Gallus gallus MTA3 Uncharacterized protein

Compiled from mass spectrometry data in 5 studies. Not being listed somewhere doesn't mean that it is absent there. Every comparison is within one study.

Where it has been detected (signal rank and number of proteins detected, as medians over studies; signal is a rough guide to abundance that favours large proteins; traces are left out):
DT40 cells | no. 2400 of 5100 (2 studies, 1500 to 3200)
midbrain | no. 2700 of 5800 (1 study)
chondrogenic micromass culture | no. 2800 of 5900 (1 study)

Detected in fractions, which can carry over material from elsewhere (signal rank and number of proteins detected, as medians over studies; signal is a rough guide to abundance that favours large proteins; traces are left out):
DT40 cells, chromatin | no. 1000 of 4200 (1 study)

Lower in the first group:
day 15 vs day 1 of chondrogenic culture [chondrogenic micromass cultures from chicken embryonic limb bud chondroprogenitor cells]: 11x (n=3)
day 6 vs day 1 of chondrogenic culture [chondrogenic micromass cultures from chicken embryonic limb bud chondroprogenitor cells]: 2.8x (n=3)

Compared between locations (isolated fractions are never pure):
migrasomes (collagen) vs cell body [Gallus gallus embryo cells]: 4.1x lower (n=3)
migrasomes (trypsin) vs cell body [Gallus gallus embryo cells]: 3.4x lower (n=2)